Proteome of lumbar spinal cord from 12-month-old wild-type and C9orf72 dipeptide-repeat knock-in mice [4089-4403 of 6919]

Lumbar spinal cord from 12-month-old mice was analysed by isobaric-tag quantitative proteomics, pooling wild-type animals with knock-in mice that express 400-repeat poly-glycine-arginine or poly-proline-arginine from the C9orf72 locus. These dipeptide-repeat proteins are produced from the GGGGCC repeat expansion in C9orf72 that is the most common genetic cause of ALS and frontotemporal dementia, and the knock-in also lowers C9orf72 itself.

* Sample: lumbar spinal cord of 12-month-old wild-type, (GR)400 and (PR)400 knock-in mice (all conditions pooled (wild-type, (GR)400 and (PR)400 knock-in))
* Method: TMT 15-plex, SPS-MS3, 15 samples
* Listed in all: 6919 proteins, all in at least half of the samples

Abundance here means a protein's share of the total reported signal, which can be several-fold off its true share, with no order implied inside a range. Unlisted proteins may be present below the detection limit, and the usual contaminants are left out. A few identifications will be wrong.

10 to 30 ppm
* Aass
* Abhd5
* Abtb3
* Acd
* Actl6a
* Actl6b
* Adgrb1
* Adgrg1
* Adgrl2
* Adissp
* Adnp
* Adra2a
* Agpat1
* Ahsa2
* Aida
* Aif1l
* Akap8
* Alg5
* Als2
* Amot
* Ankle2
* Ap3s2
* Ap4e1
* Apbb1
* Arglu1
* Arhgef40
* Arhgef9
* Arid1b
* Armcx3
* Arsa
* Arsg
* Ash2l
* Asphd2
* Atp6v0c
* Atrn
* B3gat3
* Bbs7
* Bcas2
* Becn1
* Bin2
* Bmpr2
* Bod1l
* Bola3
* Borcs6
* Btf3l4
* Bud31
* C1qb
* C1qc
* Cachd1
* Cacnb3
* Cacng8
* Card19
* Cbl
* Ccdc43
* Ccdc85c
* Ccdc90b
* Cdc37l1
* Cep97
* Cetn2
* Cfap20
* Cfi
* Chmp6
* Chn1
* Clic5
* Cmtm5
* Cntn4
* Cog1
* Cog4
* Commd10
* Cops7b
* Cpeb2
* Ctnnbl1
* Cuta
* Cutc
* Cyld
* Dcun1d2
* Dennd2a
* Dennd5b
* Dgkg
* Dhx36
* Dixdc1
* Dmac2l
* Dnajc12
* Dnajc16
* Dnal1
* Dus3l
* Dusp23
* Eepd1
* Elfn2
* Entpd1
* Ergic1
* Erlec1
* Evi5
* Exoc3l4
* Extl3
* Fam107b
* Fam169a
* Fam171b
* Fam91a1
* Far1
* Fastkd2
* Fbxl15
* Fbxo21
* Fchsd2
* Fez1
* Fibp
* Fkbp1b
* Fxyd2
* Gabrg2
* Gadd45gip1
* Galm
* Ggact
* Gjb1
* Gkap1
* Gm2a
* Gnai3
* Golga5
* GOLGA7B
* Gosr1
* Gosr2
* Gpr37
* Gprin3
* Gria1
* Grm8
* H1-1
* H1-5
* H2-K1
* H2ac20/Hist2h2aa1
* Herc4
* Hmbs
* Hmgn5
* Hspa14
* Hykk
* Iba57
* Ica1l
* Igf2r
* Inhca
* Irs2
* Itgam
* Jam2
* Katnal2
* Kcnc2
* Kctd21
* Klhl11
* Larp4b
* Ldlr
* Lemd3
* Lgals3
* Lpcat2
* Lss
* Lynx1
* Lyplal1
* Lysmd2
* Lyst
* M6pr
* Mad1l1
* Map4k3
* Mbnl2
* Mepce
* Mgst3
* Mib2
* Mindy3
* Mrpl23
* Mrpl27
* Mrpl48
* Mrpl54
* Mrps18b
* Mrps28
* Mta3
* Mtcl1
* Mtss1
* Mul1
* Mvd
* Mydgf
* Myl11
* Myoc
* Myt1l
* Nacc2
* Nars2
* Ncor2
* Ndufab1
* Ndufaf7
* Neil3
* Nfia
* Nlgn4l
* Npc1
* Nr3c1
* Nt5c1a
* Nucb2
* Nup50
* Nup88
* Osbp2
* Parvb
* Pbxip1
* Pcmtd1
* Pdlim2
* Pds5a
* Phax
* Pisd
* Plch2
* Plppr1
* Plppr4
* Plrg1
* Pnkp
* Pon3
* Ppm1l
* Ppp4r3a/Ppp4r3b
* Prkab2
* Prmt9
* Prpf4
* Prrc1
* Prrc2b
* Psmg1
* Pten
* Ptgfrn
* Ptk7
* Ptp4a2
* Ptpdc1
* Ptpre
* Ptprf
* Purg
* Q3UE31 Uncharacterized protein KIAA0930 homolog
* Q91WE4 UPF0729 protein C18orf32 homolog
* Q9CWU4 UPF0690 protein C1orf52 homolog
* Rab22a
* Rab27a
* Rab2b
* Rad50
* Ralyl
* Rbck1
* Rbfox3
* Rbm8a
* Rbsn
* Rcc1
* Rcsd1
* Rela
* Rgs3
* Ripor1
* Rprd1a
* Rps6ka4
* Rps6kc1
* Rsl1d1
* Rundc3a
* Scamp4
* Scn1b
* Sec61a2
* Sema4b
* Sephs2
* Serpina3n/Serpina3g
* Serpina6
* Serpinf1
* Sestd1
* Sgcb
* Sgsm1
* Sh3bgrl2
* Sh3bp5l
* Slc14a1
* Slc25a33
* Slc35g2
* Slc39a14
* Slc39a6
* Slc6a4
* Smad4
* Smarcd1
* Smim12
* Smpd2
* Snrpd1
* Snx9
* Sox10
* Spata2
* Sphkap
* Sra1
* Srp19
* Stambpl1
* Stmn4
* Stx17
* Stx2
* Swap70
* Sympk
* Synj2
* Syt5
* Tacc2
* Tax1bp1
* Tbk1
* Tcaf2
* Tgoln1/Tgoln2
* Tmem143
* Tmem160
* Tmem33
* Tmem63b
* Tomm20
* Tomm40l
* Tprn
* Tra2a
* Trip10
* Trir
* Trpm1
* Ttc39b
* Ttc4
* Ttyh2
* Tubb2b
* Ulk3
* Uroc1
* Vars2
* Vldlr
* Vps37c
* Vrk1
* Wdr18
* Wdr81
* Wipf3
* Wipi1
* Yif1b
* Ythdf3
* Zfand2b
* Zfpl1